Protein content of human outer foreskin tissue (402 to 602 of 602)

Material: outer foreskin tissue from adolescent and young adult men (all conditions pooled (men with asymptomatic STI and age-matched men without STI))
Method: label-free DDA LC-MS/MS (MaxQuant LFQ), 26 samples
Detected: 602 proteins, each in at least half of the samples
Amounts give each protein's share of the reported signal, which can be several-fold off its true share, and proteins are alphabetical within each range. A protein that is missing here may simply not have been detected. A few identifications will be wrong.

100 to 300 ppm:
symbol	protein_id
A2M	P01023
ABLIM1	O14639
ACIN1	Q9UKV3
ADD1	P35611
ALDOC	P09972
ATP5ME	P56385
ATXN2L	Q8WWM7
B4DWR5	B4DWR5
C3	P01024
CBX3	Q13185
CDH1	P12830
CKAP4	Q07065
CLIP1	P30622
CSRP2	Q16527
CSTA	P01040
CTNND1	O60716
DNASE2	O00115
EIF1AX/EIF1AY	P47813
ELAVL1	Q15717
EPB41L3	Q9Y2J2
EPPK1	P58107
ETFA	P13804
FAM25G/FAM25C/FAM25A	B3EWG6
FIP1L1	Q6UN15
G3RZL0	G3RZL0
GLOD4	Q9HC38
H2NMF0	H2NMF0
HCLS1	P14317
HMGB3	O15347
HNRNPH3	P31942
HNRNPUL2	Q1KMD3
HP1BP3	Q5SSJ5
HRG	P04196
HSPB7	Q9UBY9
LAMC2	Q13753
LRPAP1	P30533
MANF	P55145
MTDH	Q86UE4
NDRG1	Q92597
NDUFA2	O43678
NDUFA7	O95182
NDUFS4	O43181
NDUFV2	P19404
NEXN	Q0ZGT2
NID1	P14543
NUMA1	Q14980
PA2G4	Q9UQ80
PALMD	Q9NP74
PDCD4	Q53EL6
PDIA4	P13667
PDLIM4	P50479
PEA15	Q15121
PFDN6	O15212
PHGDH	O43175
PKP1	Q13835
POF1B	Q8WVV4
PPP1R12B	O60237
PPP1R13L	Q8WUF5
PSPC1	Q8WXF1
PTMS	P20962
RALY	Q9UKM9
RBM14	Q96PK6
RPL13	P26373
RPL13AP3	Q6NVV1
RPL21	P46778
RPL23	P62829
RPL3	P39023
RPL7A	P62424
RPL8	P62917
RPS12	P25398
RTN4	Q9NQC3
RTRAF	Q9Y224
SART1	O43290
SERPINA4	P29622
SERPINB12	Q96P63
SERPINB8	P50452
STX7	O15400
SVIL	O95425
TFAM	Q00059
UBAP2L	Q14157
UBE2N/UBE2NL	P61088

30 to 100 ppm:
gene_name	accession
AAMDC	Q9H7C9
ACTN1	P12814
ADD3	Q9UEY8
AHSG	P02765
ANP32E	Q9BTT0
ANXA4	P09525
ANXA6	P08133
APEX1	P27695
ARG1	P05089
ARPC1B	O15143
ARPIN	Q7Z6K5
ATOX1	O00244
C6orf132	Q5T0Z8
CBR1	P16152
CCT2	P78371
CCT6A	P40227
CFD	P00746
COL7A1	Q02388
COX5A	P20674
CRK	P46108
CTNNBIP1	Q9NSA3
DAG1	Q14118
DBN1	Q16643
DDX21	Q9NR30
DYNC1I2	Q13409
DYNC1LI2	O43237
EIF2A	Q9BY44
EIF3G	O75821
EIF3J	O75822
EIF4G1	Q04637
EMD	P50402
ENSA	O43768
EPB41L2	O43491
FBN1	P35555
FGB	P02675
FMOD	Q06828
FSCN1	Q16658
GLRX3	O76003
GRB2	P62993
HCFC1	P51610
HINT2	Q9BX68
HNRNPF	P52597
IGHM	P01871
IMPDH2	P12268
JPT2	Q9H910
KNG1	P01042
LDB3	O75112
LSP1	P33241
LZIC	Q8WZA0
MAP7D1	Q3KQU3
MBP	P02686
MCRIP1	C9JLW8
METAP2	P50579
MINK1	Q8N4C8
MRPL49	Q13405
MSRB3	Q8IXL7
NAP1L4	Q99733
NASP	P49321
NELFE	P18615
NHSL3	Q9P206
NOL3	O60936
NONO	Q15233
NUP214	P35658
PABPN1	Q86U42
PALLD	Q8WX93
PALM2AKAP2	Q9Y2D5
PARK7	Q99497
PAWR	Q96IZ0
PCBP1	Q15365
PFDN4	Q9NQP4
PPA1	Q15181
PRCC	Q92733
PRDX6	P30041
PRKCSH	P14314
PRRC2C	Q9Y520
PSAP	P07602
PSMD9	O00233
RAN	P62826
RBM8A	Q9Y5S9
RPL24	P83731
RPL7	P18124
RPS3	P23396
RPS4X/RPS4Y2	P62701
S100A8	P05109
SELENOM	Q8WWX9
SEPTIN2	Q15019
SEPTIN7	Q16181
SEPTIN9	Q9UHD8
SERPINA3	P01011
SERPIND1	P05546
SF3B1	O75533
SF3B4	Q15427
SH3GL1	Q99961
SH3KBP1	Q96B97
SNAP29	O95721
SNW1	Q13573
SNX12	Q9UMY4
SRRM2	Q9UQ35
SSB	P05455
SUB1	P53999
SZRD1	Q7Z422
TCEA1	P23193
THRAP3	Q9Y2W1
TJP1	Q07157
TMOD1	P28289
TPPP	O94811
TUFM	P49411
TXNDC17	Q9BRA2
TXNDC5	Q8NBS9
VAPA	Q9P0L0
VASP	P50552
WBP11	Q9Y2W2
WIPF2	Q8TF74
ZC3H15	Q8WU90

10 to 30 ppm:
gene_name	accession
PPP1R9B	Q96SB3
PSMD2	Q13200
SEPTIN11	Q9NVA2
SLTM	Q9NWH9
SSC5D	A1L4H1
STAU1	O95793